# enoph1 – Enolase-phosphatase E1, Danio rerio [Q6GMI7]

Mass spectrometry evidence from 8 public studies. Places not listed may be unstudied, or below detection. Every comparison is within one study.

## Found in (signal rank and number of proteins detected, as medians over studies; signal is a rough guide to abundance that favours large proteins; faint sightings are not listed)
- brain: #520 of 800 (1 study)
- retina: #700 of 1300 (1 study)
- larva: #1700 of 6000 (1 study)
- embryo: #2200 of 7700 (1 study)
- PAC2 cells: #2200 of 6400 (1 study)
- larval trunk: #3100 of 5700 (1 study)
- sperm: #3000 of 4700 (1 study)
- atrium: #3500 of 5300 (1 study)